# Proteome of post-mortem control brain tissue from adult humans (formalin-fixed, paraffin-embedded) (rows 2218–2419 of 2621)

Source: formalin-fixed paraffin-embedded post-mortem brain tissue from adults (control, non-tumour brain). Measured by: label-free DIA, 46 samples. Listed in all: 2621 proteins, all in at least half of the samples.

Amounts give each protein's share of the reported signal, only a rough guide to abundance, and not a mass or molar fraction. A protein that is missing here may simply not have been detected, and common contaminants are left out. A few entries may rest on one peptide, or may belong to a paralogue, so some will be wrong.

| rank | symbol | accession | description | amount (ppm) | detected in |
| --- | --- | --- | --- | --- | --- |
| 2218 | MT-ND3 | P03897 | NADH-ubiquinone oxidoreductase chain 3 | 6.4 | 33/46 |
| 2219 | ILK | Q13418 | Scaffold protein ILK | 6.4 | 33/46 |
| 2220 | KYAT1 | Q16773 | Kynurenine--oxoglutarate transaminase 1 | 6.4 | 39/46 |
| 2221 | THRAP3 | Q9Y2W1 | Thyroid hormone receptor-associated protein 3 | 6.4 | 23/46 |
| 2222 | ATP13A1 | Q9HD20 | Endoplasmic reticulum transmembrane helix translocase | 6.3 | 35/46 |
| 2223 | TWF2 | Q6IBS0 | Twinfilin-2 | 6.3 | 31/46 |
| 2224 | CACNG2 | Q9Y698 | Voltage-dependent calcium channel gamma-2 subunit | 6.3 | 28/46 |
| 2225 | KLC4 | Q9NSK0 | Kinesin light chain 4 | 6.3 | 32/46 |
| 2226 | SOD3 | P08294 | Extracellular superoxide dismutase [Cu-Zn] | 6.3 | 27/46 |
| 2227 | NTRK3 | Q16288 | NT-3 growth factor receptor | 6.3 | 34/46 |
| 2228 | CPNE7 | Q9UBL6 | Copine-7 | 6.3 | 32/46 |
| 2229 | GLRX3 | O76003 | Glutaredoxin-3 | 6.3 | 24/46 |
| 2230 | RAB11FIP5 | Q9BXF6 | Rab11 family-interacting protein 5 | 6.3 | 30/46 |
| 2231 | C4BPA | P04003 | C4b-binding protein alpha chain | 6.2 | 27/46 |
| 2232 | METTL26 | Q96S19 | Methyltransferase-like 26 | 6.2 | 27/46 |
| 2233 | CKM | P06732 | Creatine kinase M-type | 6.2 | 29/46 |
| 2234 | MTMR1 | Q13613 | Phosphatidylinositol-3-phosphate phosphatase MTMR1 | 6.2 | 37/46 |
| 2235 | CLNS1A | P54105 | Methylosome subunit pICln | 6.2 | 30/46 |
| 2236 | RIMS1 | Q86UR5 | Regulating synaptic membrane exocytosis protein 1 | 6.2 | 32/46 |
| 2237 | CACYBP | Q9HB71 | Calcyclin-binding protein | 6.2 | 39/46 |
| 2238 | IGKV3D-20 | A0A0C4DH25 | Immunoglobulin kappa variable 3D-20 | 6.1 | 27/46 |
| 2239 | NTPCR | Q9BSD7 | Cancer-related nucleoside-triphosphatase | 6.1 | 34/46 |
| 2240 | JAM2 | P57087 | Junctional adhesion molecule B | 6.1 | 34/46 |
| 2241 | PYCR3 | Q53H96 | Pyrroline-5-carboxylate reductase 3 | 6.1 | 38/46 |
| 2242 | GCLM | P48507 | Glutamate--cysteine ligase regulatory subunit | 6.1 | 32/46 |
| 2243 | FAM168A | Q92567 | Protein FAM168A | 6.1 | 27/46 |
| 2244 | ASAP1 | Q9ULH1 | Arf-GAP with SH3 domain, ANK repeat and PH domain-containing protein 1 | 6.1 | 31/46 |
| 2245 | TNKS1BP1 | Q9C0C2 | 182 kDa tankyrase-1-binding protein | 6 | 30/46 |
| 2246 | DLGAP3 | O95886 | Disks large-associated protein 3 | 6 | 29/46 |
| 2247 | NPC1 | O15118 | NPC intracellular cholesterol transporter 1 | 6 | 37/46 |
| 2248 | OSBP | P22059 | Oxysterol-binding protein 1 | 6 | 37/46 |
| 2249 | MTSS2 | Q765P7 | Protein MTSS 2 | 6 | 30/46 |
| 2250 | PFKFB2 | O60825 | 6-phosphofructo-2-kinase/fructose-2,6-bisphosphatase 2 | 6 | 31/46 |
| 2251 | MRPL19 | P49406 | Large ribosomal subunit protein bL19m | 6 | 27/46 |
| 2252 | ARMCX3 | Q9UH62 | Armadillo repeat-containing X-linked protein 3 | 6 | 39/46 |
| 2253 | CDC42BPA | Q5VT25 | Serine/threonine-protein kinase MRCK alpha | 6 | 33/46 |
| 2254 | ABCA2 | Q9BZC7 | ATP-binding cassette sub-family A member 2 | 5.9 | 30/46 |
| 2255 | PDLIM5 | Q96HC4 | PDZ and LIM domain protein 5 | 5.9 | 37/46 |
| 2256 | DRG2 | P55039 | Developmentally-regulated GTP-binding protein 2 | 5.9 | 31/46 |
| 2257 | RELA | Q04206 | Transcription factor p65 | 5.9 | 35/46 |
| 2258 | SULT4A1 | Q9BR01 | Sulfotransferase 4A1 | 5.9 | 34/46 |
| 2259 | VASP | P50552 | Vasodilator-stimulated phosphoprotein | 5.9 | 37/46 |
| 2260 | ABL2 | P42684 | Tyrosine-protein kinase ABL2 | 5.8 | 41/46 |
| 2261 | LRRC40 | Q9H9A6 | Leucine-rich repeat-containing protein 40 | 5.8 | 37/46 |
| 2262 | AGO1 | Q9UL18 | Protein argonaute-1 | 5.8 | 32/46 |
| 2263 | VPS35L | Q7Z3J2 | VPS35 endosomal protein-sorting factor-like | 5.8 | 29/46 |
| 2264 | GAB1 | Q13480 | GRB2-associated-binding protein 1 | 5.8 | 28/46 |
| 2265 | STK38L | Q9Y2H1 | Serine/threonine-protein kinase 38-like | 5.7 | 27/46 |
| 2266 | MOCS2 | MOCS2 |  | 5.7 | 23/46 |
| 2267 | PLCL2 | Q9UPR0 | Inactive phospholipase C-like protein 2 | 5.7 | 33/46 |
| 2268 | GSTT1 | P30711 | Glutathione S-transferase theta-1 | 5.7 | 32/46 |
| 2269 | ABCF1 | Q8NE71 | ATP-binding cassette sub-family F member 1 | 5.7 | 38/46 |
| 2270 | ATXN10 | Q9UBB4 | Ataxin-10 | 5.6 | 34/46 |
| 2271 | OSBPL2 | Q9H1P3 | Oxysterol-binding protein-related protein 2 | 5.6 | 34/46 |
| 2272 | TOMM20 | Q15388 | Mitochondrial import receptor subunit TOM20 homolog | 5.6 | 27/46 |
| 2273 | UBE2L3 | P68036 | Ubiquitin-conjugating enzyme E2 L3 | 5.6 | 25/46 |
| 2274 | NOP58 | Q9Y2X3 | Nucleolar protein 58 | 5.5 | 28/46 |
| 2275 | FBLN1 | P23142 | Fibulin-1 | 5.5 | 31/46 |
| 2276 | ACSS3 | Q9H6R3 | Acyl-CoA synthetase short-chain family member 3, mitochondrial | 5.5 | 33/46 |
| 2277 | TTC7B | Q86TV6 | Tetratricopeptide repeat protein 7B | 5.5 | 32/46 |
| 2278 | PPA2 | Q9H2U2 | Inorganic pyrophosphatase 2, mitochondrial | 5.5 | 23/46 |
| 2279 | CUTC | Q9NTM9 | Copper homeostasis protein cutC homolog | 5.5 | 35/46 |
| 2280 | TCP11L1 | Q9NUJ3 | T-complex protein 11-like protein 1 | 5.5 | 35/46 |
| 2281 | SAFB | Q15424 | Scaffold attachment factor B1 | 5.5 | 28/46 |
| 2282 | HCFC1 | P51610 | Host cell factor 1 | 5.5 | 32/46 |
| 2283 | CA4 | P22748 | Carbonic anhydrase 4 | 5.5 | 26/46 |
| 2284 | SLC9A1 | P19634 | Sodium/hydrogen exchanger 1 | 5.5 | 31/46 |
| 2285 | RNF214 | Q8ND24 | RING finger protein 214 | 5.4 | 37/46 |
| 2286 | CACNA2D2 | Q9NY47 | Voltage-dependent calcium channel subunit alpha-2/delta-2 | 5.4 | 32/46 |
| 2287 | PFDN5 | Q99471 | Prefoldin subunit 5 | 5.4 | 33/46 |
| 2288 | DFFA | O00273 | DNA fragmentation factor subunit alpha | 5.4 | 36/46 |
| 2289 | LIMCH1 | Q9UPQ0 | LIM and calponin homology domains-containing protein 1 | 5.4 | 28/46 |
| 2290 | DOC2A | Q14183 | Double C2-like domain-containing protein alpha | 5.4 | 32/46 |
| 2291 | DHX30 | Q7L2E3 | ATP-dependent RNA helicase DHX30 | 5.3 | 26/46 |
| 2292 | CTPS2 | Q9NRF8 | CTP synthase 2 | 5.3 | 25/46 |
| 2293 | PGAM2 | P15259 | Phosphoglycerate mutase 2 | 5.3 | 24/46 |
| 2294 | PNP | P00491 | Purine nucleoside phosphorylase | 5.3 | 35/46 |
| 2295 | PRPSAP1 | Q14558 | Phosphoribosyl pyrophosphate synthase-associated protein 1 | 5.3 | 34/46 |
| 2296 | PPP1R12C | Q9BZL4 | Protein phosphatase 1 regulatory subunit 12C | 5.3 | 38/46 |
| 2297 | SERPINI1 | Q99574 | Neuroserpin | 5.3 | 34/46 |
| 2298 | UBAC1 | Q9BSL1 | Ubiquitin-associated domain-containing protein 1 | 5.2 | 26/46 |
| 2299 | CALD1 | Q05682 | Caldesmon | 5.2 | 24/46 |
| 2300 | ADGRL1 | O94910 | Adhesion G protein-coupled receptor L1 | 5.2 | 28/46 |
| 2301 | SNRPD2 | P62316 | Small nuclear ribonucleoprotein Sm D2 | 5.2 | 32/46 |
| 2302 | GFER | P55789 | FAD-linked sulfhydryl oxidase ALR | 5.2 | 35/46 |
| 2303 | CDH4 | P55283 | Cadherin-4 | 5.2 | 26/46 |
| 2304 | KIFAP3 | Q92845 | Kinesin-associated protein 3 | 5.2 | 36/46 |
| 2305 | RBSN | Q9H1K0 | Rabenosyn-5 | 5.2 | 27/46 |
| 2306 | FKBP3 | Q00688 | Peptidyl-prolyl cis-trans isomerase FKBP3 | 5.2 | 30/46 |
| 2307 | NUBP2 | Q9Y5Y2 | Cytosolic Fe-S cluster assembly factor NUBP2 | 5.2 | 36/46 |
| 2308 | CALCOCO1 | Q9P1Z2 | Calcium-binding and coiled-coil domain-containing protein 1 | 5.2 | 32/46 |
| 2309 | P2RY12 | Q9H244 | P2Y purinoceptor 12 | 5.1 | 25/46 |
| 2310 | CLCN6 | P51797 | H(+)/Cl(-) exchange transporter 6 | 5.1 | 28/46 |
| 2311 | AGO2 | Q9UKV8 | Protein argonaute-2 | 5.1 | 23/46 |
| 2312 | FMOD | Q06828 | Fibromodulin | 5.1 | 23/46 |
| 2313 | MTDH | Q86UE4 | Protein LYRIC | 5.1 | 25/46 |
| 2314 | PABPN1 | Q86U42 | Polyadenylate-binding protein 2 | 5.1 | 30/46 |
| 2315 | DOCK10 | Q96BY6 | Dedicator of cytokinesis protein 10 | 5.1 | 30/46 |
| 2316 | ERH | P84090 | Enhancer of rudimentary homolog | 5.1 | 33/46 |
| 2317 | EVL | Q9UI08 | Ena/VASP-like protein | 5.1 | 32/46 |
| 2318 | NDUFA8 | P51970 | NADH dehydrogenase [ubiquinone] 1 alpha subcomplex subunit 8 | 5.1 | 28/46 |
| 2319 | SEC61B | P60468 | Protein transport protein Sec61 subunit beta | 5 | 24/46 |
| 2320 | VPS11 | Q9H270 | Vacuolar protein sorting-associated protein 11 homolog | 5 | 23/46 |
| 2321 | SAR1B | Q9Y6B6 | Small COPII coat GTPase SAR1B | 5 | 27/46 |
| 2322 | RIMBP2 | O15034 | RIMS-binding protein 2 | 5 | 30/46 |
| 2323 | PUDP | Q08623 | Pseudouridine-5'-phosphatase | 5 | 25/46 |
| 2324 | DHRS7B | Q6IAN0 | Dehydrogenase/reductase SDR family member 7B | 5 | 34/46 |
| 2325 | NDUFB5 | O43674 | NADH dehydrogenase [ubiquinone] 1 beta subcomplex subunit 5, mitochondrial | 5 | 26/46 |
| 2326 | PRKAG1 | P54619 | 5'-AMP-activated protein kinase subunit gamma-1 | 5 | 24/46 |
| 2327 | SWAP70 | Q9UH65 | Switch-associated protein 70 | 5 | 31/46 |
| 2328 | UBE4B | O95155 | Ubiquitin conjugation factor E4 B | 5 | 23/46 |
| 2329 | PDP1 | Q9P0J1 | [Pyruvate dehydrogenase [acetyl-transferring]]-phosphatase 1, mitochondrial | 5 | 29/46 |
| 2330 | VPS39 | Q96JC1 | Vam6/Vps39-like protein | 5 | 28/46 |
| 2331 | STARD10 | Q9Y365 | START domain-containing protein 10 | 5 | 28/46 |
| 2332 | MMUT | P22033 | Methylmalonyl-CoA mutase, mitochondrial | 4.9 | 33/46 |
| 2333 | AGAP1 | Q9UPQ3 | Arf-GAP with GTPase, ANK repeat and PH domain-containing protein 1 | 4.9 | 35/46 |
| 2334 | MRPL2 | Q5T653 | Large ribosomal subunit protein uL2m | 4.9 | 32/46 |
| 2335 | CAMK1 | Q14012 | Calcium/calmodulin-dependent protein kinase type 1 | 4.9 | 30/46 |
| 2336 | RGS6 | P49758 | Regulator of G-protein signaling 6 | 4.9 | 28/46 |
| 2337 | NOL3 | O60936 | Nucleolar protein 3 | 4.8 | 23/46 |
| 2338 | BPGM | P07738 | Bisphosphoglycerate mutase | 4.8 | 33/46 |
| 2339 | ACAA1 | P09110 | 3-ketoacyl-CoA thiolase, peroxisomal | 4.8 | 32/46 |
| 2340 | SMPD3 | Q9NY59 | Sphingomyelin phosphodiesterase 3 | 4.8 | 36/46 |
| 2341 | SNAP23 | O00161 | Synaptosomal-associated protein 23 | 4.8 | 28/46 |
| 2342 | FAM171A2 | A8MVW0 | Protein FAM171A2 | 4.8 | 23/46 |
| 2343 | EFTUD2 | Q15029 | 116 kDa U5 small nuclear ribonucleoprotein component | 4.8 | 32/46 |
| 2344 | STIM2 | Q9P246 | Stromal interaction molecule 2 | 4.7 | 37/46 |
| 2345 | MTMR10 | Q9NXD2 | Myotubularin-related protein 10 | 4.7 | 28/46 |
| 2346 | ZPR1 | O75312 | Zinc finger protein ZPR1 | 4.7 | 36/46 |
| 2347 | NLN | Q9BYT8 | Neurolysin, mitochondrial | 4.7 | 34/46 |
| 2348 | COX7C | P15954 | Cytochrome c oxidase subunit 7C, mitochondrial | 4.7 | 26/46 |
| 2349 | HECTD4 | Q9Y4D8 | Probable E3 ubiquitin-protein ligase HECTD4 | 4.7 | 30/46 |
| 2350 | ALDH18A1 | P54886 | Delta-1-pyrroline-5-carboxylate synthase | 4.7 | 32/46 |
| 2351 | NANS | Q9NR45 | N-acetylneuraminate-9-phosphate synthase | 4.7 | 26/46 |
| 2352 | PHPT1 | Q9NRX4 | 14 kDa phosphohistidine phosphatase | 4.7 | 24/46 |
| 2353 | RELL2 | Q8NC24 | RELT-like protein 2 | 4.7 | 27/46 |
| 2354 | VAMP1 | P23763 | Vesicle-associated membrane protein 1 | 4.6 | 27/46 |
| 2355 | PRXL2A | Q9BRX8 | Peroxiredoxin-like 2A | 4.6 | 31/46 |
| 2356 | DDI2 | Q5TDH0 | Protein DDI1 homolog 2 | 4.6 | 25/46 |
| 2357 | PRMT1 | Q99873 | Protein arginine N-methyltransferase 1 | 4.6 | 24/46 |
| 2358 | WDR37 | Q9Y2I8 | WD repeat-containing protein 37 | 4.6 | 26/46 |
| 2359 | AP3M2 | P53677 | AP-3 complex subunit mu-2 | 4.6 | 33/46 |
| 2360 | VAC14 | Q08AM6 | Protein VAC14 homolog | 4.6 | 30/46 |
| 2361 | NMT1 | P30419 | Glycylpeptide N-tetradecanoyltransferase 1 | 4.6 | 30/46 |
| 2362 | PSMD1 | Q99460 | 26S proteasome non-ATPase regulatory subunit 1 | 4.6 | 28/46 |
| 2363 | TCF25 | Q9BQ70 | Ribosome quality control complex subunit TCF25 | 4.5 | 26/46 |
| 2364 | CPD | O75976 | Carboxypeptidase D | 4.5 | 28/46 |
| 2365 | KLK6 | Q92876 | Kallikrein-6 | 4.5 | 33/46 |
| 2366 | MAN2C1 | Q9NTJ4 | Alpha-mannosidase 2C1 | 4.5 | 26/46 |
| 2367 | HVCN1 | Q96D96 | Voltage-gated hydrogen channel 1 | 4.5 | 31/46 |
| 2368 | RPL38 | P63173 | Large ribosomal subunit protein eL38 | 4.5 | 28/46 |
| 2369 | GYS1 | P13807 | Glycogen [starch] synthase, muscle | 4.5 | 31/46 |
| 2370 | VPS13C | Q709C8 | Intermembrane lipid transfer protein VPS13C | 4.5 | 29/46 |
| 2371 | PEX14 | O75381 | Peroxisomal membrane protein PEX14 | 4.4 | 34/46 |
| 2372 | ZC3HAV1 | Q7Z2W4 | Zinc finger CCCH-type antiviral protein 1 | 4.4 | 37/46 |
| 2373 | EIF2B4 | Q9UI10 | Translation initiation factor eIF2B subunit delta | 4.4 | 39/46 |
| 2374 | NT5C3B | Q969T7 | 7-methylguanosine phosphate-specific 5'-nucleotidase | 4.4 | 32/46 |
| 2375 | ARSB | P15848 | Arylsulfatase B | 4.4 | 28/46 |
| 2376 | NOVA2 | Q9UNW9 | RNA-binding protein Nova-2 | 4.4 | 31/46 |
| 2377 | TEX264 | Q9Y6I9 | Testis-expressed protein 264 | 4.3 | 39/46 |
| 2378 | CD163 | Q86VB7 | Scavenger receptor cysteine-rich type 1 protein M130 | 4.3 | 24/46 |
| 2379 | HIBADH | P31937 | 3-hydroxyisobutyrate dehydrogenase, mitochondrial | 4.3 | 23/46 |
| 2380 | FXR2 | P51116 | RNA-binding protein FXR2 | 4.3 | 36/46 |
| 2381 | IFIT1 | P09914 | Antiviral innate immune response effector IFIT1 | 4.3 | 25/46 |
| 2382 | PDK1 | Q15118 | [Pyruvate dehydrogenase (acetyl-transferring)] kinase isozyme 1, mitochondrial | 4.3 | 33/46 |
| 2383 | AKAP10 | O43572 | A-kinase anchor protein 10, mitochondrial | 4.3 | 34/46 |
| 2384 | RANBP9 | Q96S59 | Ran-binding protein 9 | 4.2 | 34/46 |
| 2385 | EIF2S2 | P20042 | Eukaryotic translation initiation factor 2 subunit 2 | 4.2 | 28/46 |
| 2386 | PTPRF | P10586 | Receptor-type tyrosine-protein phosphatase F | 4.2 | 34/46 |
| 2387 | ZNF428 | Q96B54 | Zinc finger protein 428 | 4.2 | 30/46 |
| 2388 | SNRPA | P09012 | U1 small nuclear ribonucleoprotein A | 4.2 | 25/46 |
| 2389 | SFXN4 | Q6P4A7 | Sideroflexin-4 | 4.2 | 25/46 |
| 2390 | LPCAT1 | Q8NF37 | Lysophosphatidylcholine acyltransferase 1 | 4.2 | 32/46 |
| 2391 | NAGA | P17050 | Alpha-N-acetylgalactosaminidase | 4.1 | 31/46 |
| 2392 | HCN2 | Q9UL51 | Potassium/sodium hyperpolarization-activated cyclic nucleotide-gated channel 2 | 4.1 | 33/46 |
| 2393 | UBE4A | Q14139 | Ubiquitin conjugation factor E4 A | 4.1 | 36/46 |
| 2394 | MMAB | Q96EY8 | Corrinoid adenosyltransferase MMAB | 4.1 | 35/46 |
| 2395 | PRRC2C | Q9Y520 | Protein PRRC2C | 4.1 | 28/46 |
| 2396 | MT-ATP6 | P00846 | ATP synthase F(0) complex subunit a | 4 | 23/46 |
| 2397 | SRA1 | Q9HD15 | Steroid receptor RNA activator 1 | 4 | 35/46 |
| 2398 | MTURN | Q8N3F0 | Maturin | 4 | 26/46 |
| 2399 | HSD17B12 | Q53GQ0 | Very-long-chain 3-oxoacyl-CoA reductase | 4 | 27/46 |
| 2400 | SQOR | Q9Y6N5 | Sulfide:quinone oxidoreductase, mitochondrial | 4 | 24/46 |
| 2401 | PACS2 | Q86VP3 | Phosphofurin acidic cluster sorting protein 2 | 4 | 37/46 |
| 2402 | DOCK7 | Q96N67 | Dedicator of cytokinesis protein 7 | 4 | 27/46 |
| 2403 | ABCF3 | Q9NUQ8 | ATP-binding cassette sub-family F member 3 | 3.9 | 26/46 |
| 2404 | PEX5 | P50542 | Peroxisomal targeting signal 1 receptor | 3.9 | 26/46 |
| 2405 | MYOF | Q9NZM1 | Myoferlin | 3.9 | 28/46 |
| 2406 | PRCP | P42785 | Lysosomal Pro-X carboxypeptidase | 3.9 | 26/46 |
| 2407 | VPS37C | A5D8V6 | Vacuolar protein sorting-associated protein 37C | 3.9 | 31/46 |
| 2408 | TESC | Q96BS2 | Calcineurin B homologous protein 3 | 3.9 | 31/46 |
| 2409 | ARMC8 | Q8IUR7 | Armadillo repeat-containing protein 8 | 3.9 | 35/46 |
| 2410 | KIF3B | O15066 | Kinesin-like protein KIF3B | 3.9 | 24/46 |
| 2411 | SRPRB | Q9Y5M8 | Signal recognition particle receptor subunit beta | 3.9 | 34/46 |
| 2412 | STAT3 | P40763 | Signal transducer and activator of transcription 3 | 3.8 | 34/46 |
| 2413 | RPS24 | P62847 | Small ribosomal subunit protein eS24 | 3.8 | 27/46 |
| 2414 | FBXO22 | Q8NEZ5 | F-box only protein 22 | 3.8 | 24/46 |
| 2415 | PCSK1 | P29120 | Neuroendocrine convertase 1 | 3.8 | 28/46 |
| 2416 | KATNAL1 | Q9BW62 | Katanin p60 ATPase-containing subunit A-like 1 | 3.8 | 33/46 |
| 2417 | CNNM2 | Q9H8M5 | Metal transporter CNNM2 | 3.8 | 33/46 |
| 2418 | CRBN | Q96SW2 | Protein cereblon | 3.8 | 29/46 |
| 2419 | SPART | Q8N0X7 | Spartin | 3.8 | 32/46 |